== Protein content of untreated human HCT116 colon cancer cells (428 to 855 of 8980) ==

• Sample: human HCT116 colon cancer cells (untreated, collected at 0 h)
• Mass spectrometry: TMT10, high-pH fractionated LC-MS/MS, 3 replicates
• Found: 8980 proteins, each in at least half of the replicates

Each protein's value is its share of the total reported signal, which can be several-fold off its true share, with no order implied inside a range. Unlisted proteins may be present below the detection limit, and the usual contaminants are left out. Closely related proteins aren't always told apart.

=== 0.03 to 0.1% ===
• ATP-binding cassette sub-family E member 1 (ABCE1) [P61221]
• ATP-binding cassette sub-family F member 2 (ABCF2) [Q9UG63]
• Acetyl-CoA carboxylase 1 (ACACA) [Q13085]
• Acyl-coenzyme A thioesterase 1 (ACOT1/ACOT2) [Q86TX2]
• Alpha-actinin-1 (ACTN1) [P12814]
• Alcohol dehydrogenase class-3 (ADH5) [P11766]
• Proteasomal ubiquitin receptor ADRM1 (ADRM1) [Q16186]
• Mitochondrial inner membrane m-AAA protease component AFG3L2 (AFG3L2) [Q9Y4W6]
• Protein ELYS (AHCTF1) [Q8WYP5]
• Aminoacyl tRNA synthase complex-interacting multifunctional protein 1 (AIMP1) [Q12904]
• Adenylate kinase 2, mitochondrial (AK2) [P54819]
• Delta-1-pyrroline-5-carboxylate synthase (ALDH18A1) [P54886]
• Annexin A11 (ANXA11) [P50995]
• AP-2 complex subunit alpha-1 (AP2A1) [O95782]
• AP-3 complex subunit beta-1 (AP3B1) [O00203]
• AP-3 complex subunit delta-1 (AP3D1) [O14617]
• Acylamino-acid-releasing enzyme (APEH) [P13798]
• DNA repair nuclease/redox regulator APEX1 (APEX1) [P27695]
• Apoptosis inhibitor 5 (API5) [Q9BZZ5]
• Coatomer subunit delta (ARCN1) [P48444]
• Actin related protein 2/3 complex subunit 1A (ARPC1A) [E9PF58]
• Actin-related protein 2/3 complex subunit 2 (ARPC2) [O15144]
• Aspartyl/asparaginyl beta-hydroxylase (ASPH) [Q12797]
• ATP synthase peripheral stalk subunit b, mitochondrial (ATP5PB) [P24539]
• Transcriptional regulator ATRX (ATRX) [P46100]
• Ataxin-2-like protein (ATXN2L) [Q8WWM7]
• Bromodomain adjacent to zinc finger domain protein 2B (BAZ2B) [Q9UIF8]
• BRCA2 and CDKN1A-interacting protein (BCCIP) [Q9P287]
• Ribosome biogenesis protein BMS1 homolog (BMS1) [Q14692]
• Mitotic checkpoint protein BUB3 (BUB3) [O43684]
• Calpain-2 catalytic subunit (CAPN2) [P17655]
• F-actin-capping protein subunit beta (CAPZB) [P47756]
• Cysteine--tRNA ligase, cytoplasmic (CARS1) [P49589]
• Calpastatin (CAST) [P20810]
• Cyclin-dependent kinase 1 (CDK1) [P06493]
• Centromere protein F (CENPF) [P49454]
• Cytoskeleton-associated protein 4 (CKAP4) [Q07065]
• CCR4-NOT transcription complex subunit 1 (CNOT1) [A5YKK6]
• Coatomer subunit beta (COPB1) [P53618]
• Coactosin-like protein (COTL1) [Q14019]
• Oxygen-dependent coproporphyrinogen-III oxidase, mitochondrial (CPOX) [P36551]
• Citrate synthase, mitochondrial (CS) [O75390]
• Catenin delta-1 (CTNND1) [O60716]
• Src substrate cortactin (CTTN) [Q14247]
• Cullin-3 (CUL3) [Q13618]
• Cullin-4B (CUL4B) [Q13620]
• Aspartate--tRNA ligase, cytoplasmic (DARS1) [P14868]
• Drebrin (DBN1) [Q16643]
• ATP-dependent RNA helicase DDX1 (DDX1) [Q92499]
• Probable ATP-dependent RNA helicase DDX17 (DDX17) [Q92841]
• Probable ATP-dependent RNA helicase DDX6 (DDX6) [P26196]
• Exosome complex exonuclease RRP44 (DIS3) [Q9Y2L1]
• Dihydrolipoyl dehydrogenase, mitochondrial (DLD) [P09622]
• DnaJ homolog subfamily C member 7 (DNAJC7) [Q99615]
• DnaJ homolog subfamily C member 8 (DNAJC8) [O75937]
• Dynamin-2 (DNM2) [P50570]
• Dihydropyrimidinase-related protein 5 (DPYSL5) [Q9BPU6]
• Proteasome adapter and scaffold protein ECM29 (ECPAS) [Q5VYK3]
• Enhancer of mRNA-decapping protein 4 (EDC4) [Q6P2E9]
• Endothelial differentiation-related factor 1 (EDF1) [O60869]
• Early endosome antigen 1 (EEA1) [Q15075]
• Elongation factor 1-beta (EEF1B2) [P24534]
• Eukaryotic translation initiation factor 2 subunit 1 (EIF2S1) [P05198]
• Eukaryotic translation initiation factor 2 subunit 3 (EIF2S3/EIF2S3B) [P41091]
• Eukaryotic translation initiation factor 3 subunit E (EIF3E) [P60228]
• Eukaryotic translation initiation factor 3 subunit F (EIF3F) [O00303]
• Eukaryotic translation initiation factor 3 subunit H (EIF3H) [O15372]
• Eukaryotic translation initiation factor 3 subunit I (EIF3I) [Q13347]
• Eukaryotic translation initiation factor 4H (EIF4H) [Q15056]
• Band 4.1-like protein 2 (EPB41L2) [O43491]
• Ephrin type-A receptor 2 (EPHA2) [P29317]
• Enhancer of rudimentary homolog (ERH) [P84090]
• Phenylalanine--tRNA ligase beta subunit (FARSB) [Q9NSD9]
• rRNA 2'-O-methyltransferase fibrillarin (FBL) [P22087]
• Fumarate hydratase, mitochondrial (FH) [P07954]
• Peptidyl-prolyl cis-trans isomerase FKBP3 (FKBP3) [Q00688]
• Protein flightless-1 homolog (FLII) [Q13045]
• Ras GTPase-activating protein-binding protein 1 (G3BP1) [Q13283]
• Glucose-6-phosphate 1-dehydrogenase (G6PD) [P11413]
• Glutamine--fructose-6-phosphate aminotransferase [isomerizing] 1 (GFPT1) [Q06210]
• Golgi apparatus protein 1 (GLG1) [Q92896]
• Glutamate dehydrogenase 1, mitochondrial (GLUD1) [P00367]
• Golgin subfamily B member 1 (GOLGB1) [Q14789]
• Aspartate aminotransferase, cytoplasmic (GOT1) [P17174]
• Glycerol-3-phosphate dehydrogenase, mitochondrial (GPD2) [P43304]
• Eukaryotic peptide chain release factor GTP-binding subunit ERF3A (GSPT1) [P15170]
• Glutathione reductase, mitochondrial (GSR) [P00390]
• General transcription factor II-I (GTF2I) [P78347]
• General transcription factor 3C polypeptide 1 (GTF3C1) [Q12789]
• GTP-binding protein 4 (GTPBP4) [Q9BZE4]
• Trifunctional enzyme subunit alpha, mitochondrial (HADHA) [P40939]
• Hepatoma-derived growth factor (HDGF) [P51858]
• High mobility group protein HMG-I/HMG-Y (HMGA1) [P17096]
• Non-histone chromosomal protein HMG-14 (HMGN1) [P05114]
• 10 kDa heat shock protein, mitochondrial (HSPE1) [P61604]
• 17S U2 SnRNP complex component HTATSF1 (HTATSF1) [O43719]
• E3 ubiquitin-protein ligase HUWE1 (HUWE1) [Q7Z6Z7]
• Cation-independent mannose-6-phosphate receptor (IGF2R) [P11717]
• Integrin-linked kinase-associated serine/threonine phosphatase 2C (ILKAP) [Q9H0C8]
• Inosine-5'-monophosphate dehydrogenase (IMPDH2) [H0Y4R1]
• Integrin alpha-6 (ITGA6) [P23229]
• Inositol 1,4,5-trisphosphate-gated calcium channel ITPR3 (ITPR3) [Q14573]
• Keratin, type II cytoskeletal 7 (KRT7) [P08729]
• Lon protease homolog, mitochondrial (LONP1) [P36776]
• Leukotriene A-4 hydrolase (LTA4H) [P09960]
• Luc7-like protein 3 (LUC7L3) [O95232]
• Microtubule-associated protein RP/EB family member 1 (MAPRE1) [Q15691]
• Malate dehydrogenase, cytoplasmic (MDH1) [P40925]
• mRNA turnover protein 4 homolog (MRTO4) [Q9UKD2]
• DNA mismatch repair protein Msh2 (MSH2) [P43246]
• Metallothionein-1E (MT1E) [P04732]
• Metastasis-associated protein MTA2 (MTA2) [O94776]
• S-methyl-5'-thioadenosine phosphorylase (MTAP) [Q13126]
• Monofunctional C1-tetrahydrofolate synthase, mitochondrial (MTHFD1L) [B7ZM99]
• Exosome RNA helicase MTR4 (MTREX) [P42285]
• Myb-binding protein 1A (MYBBP1A) [Q9BQG0]
• Unconventional myosin-Ib (MYO1B) [O43795]
• Unconventional myosin-Ic (MYO1C) [O00159]
• Nucleosome assembly protein 1-like 1 (NAP1L1) [P55209]
• RNA cytidine acetyltransferase (NAT10) [Q9H0A0]
• Condensin complex subunit 1 (NCAPD2) [Q15021]
• Nck-associated protein 1 (NCKAP1) [Q9Y2A7]
• Protein Niban 2 (NIBAN2) [Q96TA1]
• NACHT, LRR and PYD domains-containing protein 2 (NLRP2) [Q9NX02]
• BOS complex subunit NOMO2 (NOMO2) [Q5JPE7]
• Nucleolar protein 56 (NOP56) [O00567]
• Nucleolar protein 58 (NOP58) [Q9Y2X3]
• NAD(P)H dehydrogenase [quinone] 1 (NQO1) [P15559]
• Vesicle-fusing ATPase (NSF) [P46459]
• Kinetochore protein Nuf2 (NUF2) [Q9BZD4]
• Nuclear pore complex protein Nup155 (NUP155) [O75694]
• Nuclear pore complex protein Nup205 (NUP205) [Q92621]
• Nuclear pore complex protein Nup50 (NUP50) [Q9UKX7]
• Nuclear pore complex protein Nup98-Nup96 (NUP98) [P52948]
• Phosphatidylethanolamine-binding protein 1 (PEBP1) [P30086]
• Pescadillo homolog (PES1) [O00541]
• Phosphoribosylformylglycinamidine synthase (PFAS) [O15067]
• Prefoldin subunit 2 (PFDN2) [Q9UHV9]
• Serine/threonine-protein phosphatase PGAM5, mitochondrial (PGAM5) [Q96HS1]
• Prohibitin 1 (PHB1) [P35232]
• PHD finger-like domain-containing protein 5A (PHF5A) [Q7RTV0]
• Plastin-3 (PLS3) [P13797]
• Polyribonucleotide nucleotidyltransferase 1, mitochondrial (PNPT1) [Q8TCS8]
• Polymerase delta-interacting protein 3 (POLDIP3) [Q9BY77]
• DNA-directed RNA polymerase II subunit RPB1 (POLR2A) [P24928]
• DNA-directed RNA polymerase II subunit RPB2 (POLR2B) [P30876]
• Peptidyl-prolyl cis-trans isomerase D (PPID) [Q08752]
• Serine/threonine-protein phosphatase PP1-alpha catalytic subunit (PPP1CA) [P62136]
• Protein phosphatase 1 regulatory subunit 12A (PPP1R12A) [O14974]
• Serine/threonine-protein phosphatase 2A 65 kDa regulatory subunit A alpha isoform (PPP2R1A) [P30153]
• Peroxiredoxin-2 (PRDX2) [P32119]
• Prolyl endopeptidase (PREP) [P48147]
• cAMP-dependent protein kinase type I-alpha regulatory subunit (PRKAR1A) [P10644]
• Glucosidase 2 subunit beta (PRKCSH) [P14314]
• Protein arginine N-methyltransferase 1 (PRMT1) [Q99873]
• Pre-mRNA-processing factor 19 (PRPF19) [Q9UMS4]
• Pre-mRNA-processing factor 40 homolog A (PRPF40A) [O75400]
• PC4 and SFRS1-interacting protein (PSIP1) [O75475]
• Proteasome subunit alpha type-4 (PSMA4) [P25789]
• 26S proteasome regulatory subunit 7 (PSMC2) [P35998]
• 26S proteasome regulatory subunit 8 (PSMC5) [P62195]
• 26S proteasome non-ATPase regulatory subunit 11 (PSMD11) [O00231]
• 26S proteasome non-ATPase regulatory subunit 12 (PSMD12) [O00232]
• Proteasome activator complex subunit 1 (PSME1) [Q06323]
• Prothymosin alpha (PTMA) [P06454]
• Pyrroline-5-carboxylate reductase 1, mitochondrial (PYCR1) [P32322]
• Glycogen phosphorylase, liver form (PYGL) [P06737]
• Ras-related protein Rab-11B (RAB11B) [Q15907]
• Ras-related protein Rab-1B (RAB1B) [Q9H0U4]
• Ras-related protein Rab-2A (RAB2A) [P61019]
• Ran GTPase-activating protein 1 (RANGAP1) [P46060]
• Histone-binding protein RBBP7 (RBBP7) [Q16576]
• RNA-binding protein 14 (RBM14) [Q96PK6]
• RNA-binding protein 28 (RBM28) [Q9NW13]
• Replication protein A 70 kDa DNA-binding subunit (RPA1) [P27694]
• RNA polymerase II-associated protein 3 (RPAP3) [Q9H6T3]
• Large ribosomal subunit protein uL16 (RPL10) [P27635]
• Large ribosomal subunit protein eL33 (RPL35A) [P18077]
• Ribosomal protein eL42-like (RPL36AL) [Q969Q0]
• Large ribosomal subunit protein uL6 (RPL9) [P32969]
• Small ribosomal subunit protein eS12 (RPS12) [P25398]
• Small ribosomal subunit protein uS8 (RPS15A) [P62244]
• Small ribosomal subunit protein eS24 (RPS24) [P62847]
• Small ribosomal subunit protein eS8 (RPS8) [P62241]
• Ribonucleoside-diphosphate reductase large subunit (RRM1) [P23921]
• Ribonucleoside-diphosphate reductase subunit M2 (RRM2) [P31350]
• U3 small nucleolar RNA-interacting protein 2 (RRP9) [O43818]
• Ribosome biogenesis regulatory protein homolog (RRS1) [Q15050]
• RuvB-like 1 (RUVBL1) [Q9Y265]
• Protein S100-A4 (S100A4) [P26447]
• SUMO-activating enzyme subunit 1 (SAE1) [Q9UBE0]
• Histone deacetylase complex subunit SAP18 (SAP18) [O00422]
• Serine--tRNA ligase, cytoplasmic (SARS1) [P49591]
• Spliceosome associated factor 3, U4/U6 recycling protein (SART3) [Q15020]
• Ribosome maturation protein SBDS (SBDS) [Q9Y3A5]
• SEC23-interacting protein (SEC23IP) [Q9Y6Y8]
• Septin-7 (SEPTIN7) [Q16181]
• S-phase kinase-associated protein 1 (SKP1) [P63208]
• Amino acid transporter heavy chain SLC3A2 (SLC3A2) [P08195]
• SAFB-like transcription modulator (SLTM) [Q9NWH9]
• SWI/SNF-related matrix-associated actin-dependent regulator of chromatin subfamily A member 4 (SMARCA4) [P51532]
• Structural maintenance of chromosomes protein 3 (SMC3) [Q9UQE7]
• Structural maintenance of chromosomes protein 4 (SMC4) [Q9NTJ3]
• Structural maintenance of chromosomes flexible hinge domain-containing protein 1 (SMCHD1) [A6NHR9]
• Protein SON (SON) [P18583]
• Sorbitol dehydrogenase (SORD) [Q00796]
• Signal recognition particle subunit SRP68 (SRP68) [Q9UHB9]
• Serine/arginine repetitive matrix protein 2 (SRRM2) [Q9UQ35]
• Serine/arginine-rich splicing factor 3 (SRSF3) [P84103]
• Serine/arginine-rich splicing factor 7 (SRSF7) [Q16629]
• Tubulin-specific chaperone A (TBCA) [O75347]
• Transcription elongation regulator 1 (TCERG1) [O14776]
• Testin (TES) [Q9UGI8]
• Thimet oligopeptidase (THOP1) [P52888]
• Mitochondrial import inner membrane translocase subunit TIM44 (TIMM44) [O43615]
• Tight junction protein 1 (TJP1) [Q07157]
• Transmembrane emp24 domain-containing protein 2 (TMED2) [Q15363]
• Lamina-associated polypeptide 2, isoform alpha (TMPO) [P42166]
• DNA topoisomerase 2-alpha (TOP2A) [P11388]
• DNA topoisomerase 2-beta (TOP2B) [Q02880]
• Tropomyosin beta chain (TPM2) [P07951]
• Tropomyosin alpha-4 chain (TPM4) [P67936]
• E3 ubiquitin/ISG15 ligase TRIM25 (TRIM25) [Q14258]
• Thioredoxin (TXN) [P10599]
• Thioredoxin domain-containing protein 17 (TXNDC17) [Q9BRA2]
• Thioredoxin domain-containing protein 5 (TXNDC5) [Q8NBS9]
• Thioredoxin reductase 1, cytoplasmic (TXNRD1) [Q16881]
• Splicing factor U2AF 65 kDa subunit (U2AF2) [P26368]
• Ubiquitin-associated protein 2-like (UBAP2L) [Q14157]
• SUMO-conjugating enzyme UBC9 (UBE2I) [P63279]
• Nucleolar transcription factor 1 (UBTF) [P17480]
• E3 ubiquitin-protein ligase UHRF1 (UHRF1) [Q96T88]
• Protein unc-45 homolog A (UNC45A) [Q9H3U1]
• Regulator of nonsense transcripts 1 (UPF1) [Q92900]
• General vesicular transport factor p115 (USO1) [O60763]
• Ubiquitin carboxyl-terminal hydrolase 7 (USP7) [Q93009]
• U3 small nucleolar RNA-associated protein 15 homolog (UTP15) [Q8TED0]
• Small subunit processome component 20 homolog (UTP20) [O75691]
• Vesicle-associated membrane protein-associated protein A (VAPA) [Q9P0L0]
• Valine--tRNA ligase (VARS1) [P26640]
• Vacuolar protein sorting-associated protein 35 (VPS35) [Q96QK1]
• WD repeat-containing protein 3 (WDR3) [Q9UNX4]
• 5'-3' exoribonuclease 2 (XRN2) [Q9H0D6]
• 14-3-3 protein eta (YWHAH) [Q04917]
• Zinc finger CCCH domain-containing protein 15 (ZC3H15) [Q8WU90]
• Zinc finger RNA-binding protein (ZFR) [Q96KR1]

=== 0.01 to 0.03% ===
• ATP-binding cassette sub-family F member 1 (ABCF1) [Q8NE71]
• Cytoplasmic aconitate hydratase (ACO1) [P21399]
• Cytosolic acyl coenzyme A thioester hydrolase (ACOT7) [O00154]
• Activity-dependent neuroprotector homeobox protein (ADNP) [Q9H2P0]
• Alpha-aminoadipic semialdehyde dehydrogenase (ALDH7A1) [P49419]
• Anillin (ANLN) [Q9NQW6]
• Acidic leucine-rich nuclear phosphoprotein 32 family member A (ANP32A) [P39687]
• Acidic leucine-rich nuclear phosphoprotein 32 family member B (ANP32B) [Q92688]
• Annexin A7 (ANXA7) [P20073]
• AP-2 complex subunit mu (AP2M1) [Q96CW1]
• Adipocyte plasma membrane-associated protein (APMAP) [Q9HDC9]
• Arginine and glutamate-rich protein 1 (ARGLU1) [Q9NWB6]
• Rho GDP-dissociation inhibitor 1 (ARHGDIA) [P52565]
• Activating signal cointegrator 1 complex subunit 3 (ASCC3) [Q8N3C0]
• ATP synthase F(1) complex subunit gamma, mitochondrial (ATP5F1C) [P36542]
• V-type proton ATPase subunit C 1 (ATP6V1C1) [P21283]
• BAG family molecular chaperone regulator 2 (BAG2) [O95816]
• BAR/IMD domain-containing adapter protein 2 (BAIAP2) [Q9UQB8]
• Ribosome biogenesis protein BOP1 (BOP1) [Q14137]
• Ribosome biogenesis protein BRX1 homolog (BRIX1) [Q8TDN6]
• Bystin (BYSL) [Q13895]
• Calcium-binding protein 39 (CAB39) [Q9Y376]
• Cell division cycle and apoptosis regulator protein 1 (CCAR1) [Q8IX12]
• Coiled-coil domain-containing protein 124 (CCDC124) [Q96CT7]
• CD44 antigen (CD44) [P16070]
• Cyclin-dependent kinase 11B (CDK11B) [P21127]
• MICOS complex subunit MIC19 (CHCHD3) [Q9NX63]
• Calcium homeostasis endoplasmic reticulum protein (CHERP) [Q8IWX8]
• CAP-Gly domain-containing linker protein 1 (CLIP1) [P30622]
• Cytochrome c oxidase subunit 4 isoform 1, mitochondrial (COX4I1) [P13073]
• Copine-3 (CPNE3) [O75131]
• Cleavage and polyadenylation specificity factor subunit 6 (CPSF6) [Q16630]
• Catenin beta-1 (CTNNB1) [P35222]
• CTP synthase 1 (CTPS1) [P17812]
• Cullin-1 (CUL1) [Q13616]
• Cytochrome c (CYCS) [P99999]
• Dynactin subunit 1 (DCTN1) [Q14203]
• ATP-dependent RNA helicase DDX19A (DDX19A) [Q9NUU7]
• Probable ATP-dependent RNA helicase DDX23 (DDX23) [Q9BUQ8]
• Probable ATP-dependent RNA helicase DDX27 (DDX27) [Q96GQ7]
• ATP-dependent RNA helicase DDX42 (DDX42) [Q86XP3]
• ATP-dependent RNA helicase DDX54 (DDX54) [Q8TDD1]
• Pre-mRNA-splicing factor ATP-dependent RNA helicase DHX16 (DHX16) [O60231]
• Dynamin-1-like protein (DNM1L) [O00429]
• Desmoglein-2 (DSG2) [Q14126]
• Dystonin (DST) [Q03001]
• Destrin (DSTN) [P60981]
• Thymidylate kinase (DTYMK) [P23919]
• Probable rRNA-processing protein EBP2 (EBNA1BP2) [Q99848]
• EH domain-containing protein 4 (EHD4) [Q9H223]
• Eukaryotic translation initiation factor 2A (EIF2A) [Q9BY44]
• Eukaryotic translation initiation factor 3 subunit D (EIF3D) [O15371]
• Eukaryotic translation initiation factor 3 subunit L (EIF3L) [Q9Y262]
• Eukaryotic translation initiation factor 3 subunit M (EIF3M) [Q7L2H7]
• Zinc phosphodiesterase ELAC protein 2 (ELAC2) [Q9BQ52]
• ELAV-like protein 1 (ELAVL1) [Q15717]
• Epiplakin (EPPK1) [P58107]
• Eukaryotic peptide chain release factor subunit 1 (ETF1) [P62495]
• Exosome complex component 10 (EXOSC10) [Q01780]
• Flap endonuclease 1 (FEN1) [P39748]
• Peptidyl-prolyl cis-trans isomerase FKBP5 (FKBP5) [Q13451]
• Forkhead box protein K1 (FOXK1) [P85037]
• pre-rRNA 2'-O-ribose RNA methyltransferase FTSJ3 (FTSJ3) [Q8IY81]
• RNA-binding protein FUS (FUS) [P35637]
• Lactoylglutathione lyase (GLO1) [Q04760]
• Guanine nucleotide-binding protein G(i) subunit alpha-2 (GNAI2) [P04899]
• Guanine nucleotide-binding protein-like 3 (GNL3) [Q9BVP2]
• Golgin subfamily A member 4 (GOLGA4) [Q13439]
• GrpE protein homolog 1, mitochondrial (GRPEL1) [Q9HAV7]
• Glutathione synthetase (GSS) [P48637]
• General transcription factor IIF subunit 2 (GTF2F2) [P13984]
• Histone H1.0 (H1-0) [P07305]
• Histone H1.10 (H1-10) [Q92522]
• Host cell factor 1 (HCFC1) [P51610]
• Histone deacetylase 1 (HDAC1) [Q13547]
• Hepatocyte growth factor-regulated tyrosine kinase substrate (HGS) [O14964]
• Adenosine 5'-monophosphoramidase HINT1 (HINT1) [P49773]
• Hexokinase-1 (HK1) [P19367]
• Heterogeneous nuclear ribonucleoprotein U-like protein 1 (HNRNPUL1) [Q9BUJ2]
• Peroxisomal multifunctional enzyme type 2 (HSD17B4) [P51659]
• Isoleucine--tRNA ligase, mitochondrial (IARS2) [Q9NSE4]
• Insulin-degrading enzyme (IDE) [P14735]
• Isocitrate dehydrogenase [NADP] cytoplasmic (IDH1) [O75874]
• Insulin-like growth factor 2 mRNA-binding protein 2 (IGF2BP2) [Q9Y6M1]
• Importin-7 (IPO7) [O95373]
• Chromosome-associated kinesin KIF4A (KIF4A) [O95239]
• Importin subunit alpha-1 (KPNA2) [P52292]
• KRR1 small subunit processome component homolog (KRR1) [Q13601]
• Cytosol aminopeptidase (LAP3) [P28838]
• Mitochondrial proton/calcium exchanger protein (LETM1) [O95202]
• Lipopolysaccharide-responsive and beige-like anchor protein (LRBA) [P50851]
• Alpha-2-macroglobulin receptor-associated protein (LRPAP1) [P30533]
• Leucine-rich repeat flightless-interacting protein 1 (LRRFIP1) [Q32MZ4]
• Protein mago nashi homolog (MAGOH) [P61326]
• Methionine--tRNA ligase, cytoplasmic (MARS1) [P56192]
• Serine/threonine-protein kinase mTOR (MTOR) [P42345]
• Myosin-14 (MYH14) [Q7Z406]
• Unconventional myosin-If (MYO1F) [O00160]
• Unconventional myosin-VI (MYO6) [Q9UM54]
• Nicotinamide phosphoribosyltransferase (NAMPT) [P43490]
• NADH-ubiquinone oxidoreductase 75 kDa subunit, mitochondrial (NDUFS1) [P28331]
• Glycylpeptide N-tetradecanoyltransferase 1 (NMT1) [P30419]
• Nucleolar complex protein 3 homolog (NOC3L) [Q8WTT2]
• Nucleolar protein 11 (NOL11) [Q9H8H0]
• Nucleolar protein 14 (NOP14) [P78316]
• RNA cytosine C(5)-methyltransferase NSUN2 (NSUN2) [Q08J23]
• Nuclear pore complex protein Nup153 (NUP153) [P49790]
• Ornithine aminotransferase, mitochondrial (OAT) [P04181]
• Protein O-GlcNAcase (OGA) [O60502]
• Lymphokine-activated killer T-cell-originated protein kinase (PBK) [Q96KB5]
• Polycomb group RING finger protein 3 (PCGF3) [Q3KNV8]
• Protein disulfide-isomerase A6 (PDIA6) [Q15084]
• ATP-dependent 6-phosphofructokinase, muscle type (PFKM) [P08237]
• Perilipin-2 (PLIN2) [Q99541]
• DNA-directed RNA polymerase I subunit RPA1 (POLR1A) [O95602]
• Suppressor of SWI4 1 homolog (PPAN) [Q9NQ55]
• Amidophosphoribosyltransferase (PPAT) [Q06203]
• Peptidyl-prolyl cis-trans isomerase F, mitochondrial (PPIF) [P30405]
• Protein phosphatase 1G (PPM1G) [O15355]
• Protein phosphatase 3 catalytic subunit alpha (PPP3CA) [Q08209]
• 26S proteasome regulatory subunit 6A (PSMC3) [P17980]
• 26S proteasome regulatory subunit 6B (PSMC4) [P43686]
• 26S proteasome regulatory subunit 10B (PSMC6) [P62333]
• 26S proteasome non-ATPase regulatory subunit 14 (PSMD14) [O00487]
• 26S proteasome non-ATPase regulatory subunit 6 (PSMD6) [Q15008]
• Tyrosine-protein phosphatase non-receptor type 1 (PTPN1) [P18031]
• Tyrosine-protein phosphatase non-receptor type 11 (PTPN11) [Q06124]
• Periodic tryptophan protein 2 homolog (PWP2) [Q15269]
• Ras-related protein Rab-7a (RAB7A) [P51149]
• RNA-binding protein Raly (RALY) [Q9UKM9]
• RNA-binding protein 25 (RBM25) [P49756]
• Transforming protein RhoA (RHOA) [P61586]
• Telomere-associated protein RIF1 (RIF1) [Q5UIP0]
• Ribonuclease inhibitor (RNH1) [P13489]
• Ribosome production factor 2 homolog (RPF2) [Q9H7B2]
• Large ribosomal subunit protein eL19 (RPL19) [P84098]
• Large ribosomal subunit protein eL27 (RPL27) [P61353]
• Dolichyl-diphosphooligosaccharide--protein glycosyltransferase subunit 2 (RPN2) [P04844]
• Small ribosomal subunit protein uS15 (RPS13) [P62277]
• Small ribosomal subunit protein eS17 (RPS17) [P08708]
• Septin-2 (SEPTIN2) [Q15019]
• Splicing factor 1 (SF1) [Q15637]
• Endophilin-A2 (SH3GL1) [Q99961]
• Shootin-1 (SHTN1) [A0MZ66]
• Spermine synthase (SMS) [P52788]
• U1 small nuclear ribonucleoprotein 70 kDa (SNRNP70) [P08621]
• Small nuclear ribonucleoprotein Sm D2 (SNRPD2) [P62316]
• Sorting nexin-2 (SNX2) [O60749]
• C-Jun-amino-terminal kinase-interacting protein 4 (SPAG9) [O60271]
• Signal recognition particle subunit SRP54 (SRP54) [P61011]
• Signal recognition particle receptor subunit alpha (SRPRA) [P08240]
• Serine/arginine repetitive matrix protein 1 (SRRM1) [Q8IYB3]
• Serine/arginine-rich splicing factor 1 (SRSF1) [Q07955]
• Serine/arginine-rich splicing factor 6 (SRSF6) [Q13247]
• Double-stranded RNA-binding protein Staufen homolog 1 (STAU1) [O95793]
• Dolichyl-diphosphooligosaccharide--protein glycosyltransferase subunit STT3B (STT3B) [Q8TCJ2]
• Succinate--CoA ligase [GDP-forming] subunit beta, mitochondrial (SUCLG2) [Q96I99]
• Protein SGT1 homolog (SUGT1) [Q9Y2Z0]
• Symplekin (SYMPK) [Q92797]
• Protein TFG (TFG) [Q92734]
• Nucleolysin TIAR (TIAL1) [Q01085]
• Tripeptidyl-peptidase 2 (TPP2) [P29144]
• Transformer-2 protein homolog beta (TRA2B) [P62995]
• tRNA methyltransferase 10 homolog C (TRMT10C) [Q7L0Y3]
• Transformation/transcription domain-associated protein (TRRAP) [Q9Y4A5]
• Pre-rRNA-processing protein TSR1 homolog (TSR1) [Q2NL82]
• Splicing factor U2AF 35 kDa subunit (U2AF1) [Q01081]
• Ubiquitin-like modifier-activating enzyme 6 (UBA6) [A0AVT1]
• NEDD8-conjugating enzyme Ubc12 (UBE2M) [P61081]
• (E3-independent) E2 ubiquitin-conjugating enzyme (UBE2O) [Q9C0C9]
• UDP-glucose:glycoprotein glucosyltransferase 1 (UGGT1) [Q9NYU2]
• Uridine 5'-monophosphate synthase (UMPS) [P11172]
• Cytochrome b-c1 complex subunit 2, mitochondrial (UQCRC2) [P22695]
• Ubiquitin carboxyl-terminal hydrolase 14 (USP14) [P54578]
• Ubiquitin carboxyl-terminal hydrolase 9X (USP9X) [Q93008]
• WD repeat-containing protein 36 (WDR36) [Q8NI36]
• WD repeat-containing protein 75 (WDR75) [Q8IWA0]
• Xaa-Pro aminopeptidase 1 (XPNPEP1) [Q9NQW7]
• Exportin-5 (XPO5) [Q9HAV4]
• 3'-5' RNA helicase YTHDC2 (YTHDC2) [Q9H6S0]
• BUB3-interacting and GLEBS motif-containing protein ZNF207 (ZNF207) [O43670]
• Zinc finger protein 638 (ZNF638) [Q14966]